== CDC42 (Cell division control protein 42 homolog), Equus caballus ==

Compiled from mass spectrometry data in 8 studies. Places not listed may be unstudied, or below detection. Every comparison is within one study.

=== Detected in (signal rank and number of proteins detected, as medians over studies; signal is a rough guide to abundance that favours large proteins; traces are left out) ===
- endometrium  rank 210 of 2000 (1 study)
- synovial fluid  rank 150 of 670 (1 study)
- myofibroblasts  rank 380 of 3200 (1 study)
- left ventricle  rank 440 of 3600 (2 studies, 140 to 730)
- right atrium  rank 470 of 3900 (2 studies, 130 to 810)
- yolk sac fluid  rank 200 of 660 (1 study)
- left atrium  rank 480 of 3100 (3 studies, 110 to 750)
- uterine fluid  rank 180 of 360 (1 study)
- seminal plasma  rank 250 of 550 (1 study)
- right ventricle  rank 810 of 4600 (1 study)